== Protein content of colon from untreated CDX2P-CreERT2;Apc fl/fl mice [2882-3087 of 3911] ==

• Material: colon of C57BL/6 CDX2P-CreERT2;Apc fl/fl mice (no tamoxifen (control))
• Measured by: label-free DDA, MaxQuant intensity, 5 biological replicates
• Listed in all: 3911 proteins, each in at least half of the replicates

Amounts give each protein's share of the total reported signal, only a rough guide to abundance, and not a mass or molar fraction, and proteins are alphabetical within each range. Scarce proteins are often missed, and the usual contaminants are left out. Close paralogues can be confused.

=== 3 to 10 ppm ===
Gene name,Accession
Aarsd1,Q3THG9
Acap2,Q6ZQK5
Actr10,Q9QZB7
Acyp2,P56375
Adgrg7,Q8BM96
Adprs,Q8CG72
Aga,Q64191
Aif1,O70200
Aip,O08915
Akap8,Q9DBR0
Aldh1a3,Q9JHW9
Ampd1,Q3V1D3
Ampd3,O08739
Ank3,G5E8K5
Ap3s1,Q9DCR2
Apobec3,Q99J72
Arfgef2,A2A5R2
Armc1,Q9D7A8
Art3,Q8R2G4
Ascc3,E9PZJ8
Atg3,Q9CPX6
Auh,Q9JLZ3
Banf1,O54962
Baz1a,O88379
Bles03,Q8VD62
Bola2,Q8BGS2
Bpgm,P15327
Brcc3,P46737
Calml4,Q91WQ9
Cav2,Q9WVC3
Cc2d1b,Q8BRN9
Cdc23,Q8BGZ4
Ceacam10,Q61400
Cept1,Q8BGS7
Chid1,Q922Q9
Clca3a1,Q9QX15
Clcn2,Q9R0A1
Cog5,Q8C0L8
Col15a1,O35206
Commd2,Q8BXC6
Cops7a,Q9CZ04
Cops8,Q8VBV7
Cox20,Q9D7J4
Creg1,O88668
Csnk1d/Csnk1e,Q9DC28
Ctps2,P70303
Cwc15,Q9JHS9
Cyfip2,Q5SQX6
Dennd4c,A6H8H2
Denr,Q9CQJ6
Derl2,Q8BNI4
Dnajb1,Q9QYJ3
Dnajb5,O89114
Dnajc5,P60904
Dnajc9,Q91WN1
Dolpp1,Q9JMF7
Dtymk,P97930
Dus3l,Q91XI1
Ear2/Ear3,P97425
Eef1a2,P62631
Egfr,Q01279
Eif2ak2,Q03963
Eif2b4,Q61749
Eif4e2,Q8BMB3
Elmo3,Q8BYZ7
Elovl1,Q9JLJ5
Elp1,Q7TT37
Emg1,O35130
Endog,O08600
Exoc2,Q9D4H1
Fabp3,P11404
Fam20b,Q8VCS3
Fam83h,Q148V8
Fam98a,Q3TJZ6
Fars2,Q99M01
Fbxw11,Q5SRY7
Fut8,Q9WTS2
Gatd1,Q8BFQ8
Gfm2,Q8R2Q4
Ggt5,Q9Z2A9
Ghitm,Q91VC9
Git2,Q9JLQ2
Glod5,Q9D8I3
Gmpr2,Q99L27
Gpr107,Q8BUV8
Gtf2f1,Q3THK3
H2-Eb1,P04230
H2-T3,P14432
Heatr5a,Q5PRF0
Hp,Q61646
Hpgd,Q8VCC1
Hspa12a,Q8K0U4
Igf2bp2,Q5SF07
Inhca,Q9DBD0
Iqsec1,Q8R0S2
Itgam,P05555
Itgb5,O70309
Itih2,Q61703
Itsn1,Q9Z0R4
Jph2,Q9ET78
Kcnma1,Q08460
Kifap3,P70188
Lancl1,O89112
Lancl2,Q9JJK2
Lgalsl,Q8VED9
Lipe,P54310
Lpcat3,Q91V01
Lrrc40,Q9CRC8
Luc7l3,Q5SUF2
Marveld1,Q7TQJ1
Mcee,Q9D1I5
Mia2,Q91ZV0
Micu2,Q8CD10
Mki67,E9PVX6
Mmgt1,Q8K273
Mms19,Q9D071
Mrpl3,Q99N95
Mrpl33,Q9CQP0
Mrpl38,Q8K2M0
Mrpl44,Q9CY73
Mrps18b,Q99N84
Mt2,P02798
Myh4,Q5SX39
Myl1,P05977
Myl11,P97457
Myl4,P09541
Naa10,Q9QY36
Nck2,O55033
Ndufaf4,Q9D1H6
Necap1,Q9CR95
Neu1,O35657
Ngp,O08692
Nip7,Q9CXK8
Nlrx1,Q3TL44
Nudcd2,Q9CQ48
Oplah,Q8K010
Osbpl2,Q8BX94
P10404,P10404
Pakap,O54931
Pbdc1,Q9D0B6
Pbld2/Pbld1,Q9CXN7
Pdhx,Q8BKZ9
Pir,Q9D711
Plek,Q9JHK5
Plekhf2,Q91WB4
Polr2a,P08775
Ppp1r11,Q8K1L5
Ppp1r8,Q8R3G1
Ppp4r2,Q0VGB7
Praf2,Q9JIG8
Prkag2,Q91WG5
Prnp,P04925
Prpf38a,Q4FK66
Prpf38b,Q80SY5
Prpf4,Q9DAW6
Ptk2,P34152
Ptp4a1,Q63739
Ptpn1,P35821
Rab31,Q921E2
Rabgap1,A2AWA9
Rad23a,P54726
Rars2,Q3U186
Rbm17,Q8JZX4
Rbm42,Q91V81
Rcor3/Rcor1,Q6PGA0
Rfc5,Q9D0F6
Rhoc,Q62159
Rmdn1,Q9DCV4
Rnaseh2b,Q80ZV0
Rnps1,Q99M28
Rpa2,Q62193
Rpp30,O88796
Scaf4,Q7TSH6
Scyl2,Q8CFE4
Sema4b,Q62179
Sh3bgr,Q9WUZ7
Sparcl1,P70663
Spast,Q9QYY8
Sphk2,Q9JIA7
Stat6,P52633
Sult2b1,O35400
Tbc1d13,Q8R3D1
Tbc1d15,Q9CXF4
Thap4,Q6P3Z3
Tinagl1,Q99JR5
Tmbim6,Q9D2C7
Tnnt3,Q9QZ47
Tra2a,Q6PFR5
Trappc13,Q3TIR1
Trim16,Q99PP9
Ttc9c,Q810A3
Tubg1/Tubg2,P83887
Uaca,Q8CGB3
Uba5,Q8VE47
Uckl1,Q91YL3
Unc93b1,Q8VCW4
Vav1,P27870
Vmp1,Q99KU0
Vps16,Q920Q4
Vti1b,O88384
Washc2,Q6PGL7
Wdr11,Q8K1X1
Xab2,Q9DCD2
Zbtb7a,O88939
Zcchc8,Q9CYA6
Zdhhc13,Q9CWU2